accC Biotin carboxylase, Staphylococcus aureus

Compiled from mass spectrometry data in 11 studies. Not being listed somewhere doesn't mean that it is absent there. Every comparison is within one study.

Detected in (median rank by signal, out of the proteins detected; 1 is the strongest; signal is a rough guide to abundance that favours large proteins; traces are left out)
- cultured cells — rank 380 of 1300 (10 studies, middle half 280 to 460)

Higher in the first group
- crizotinib (0.5x MIC, 2 h) vs untreated — S. aureus Newman cultured in TSB — 1.6x (n=3)

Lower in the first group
- 16 h vs 3 h of growth — secreted proteins from Staphylococcus aureus USA300 LAC cultures grown in TSB — 2.2x (n=4)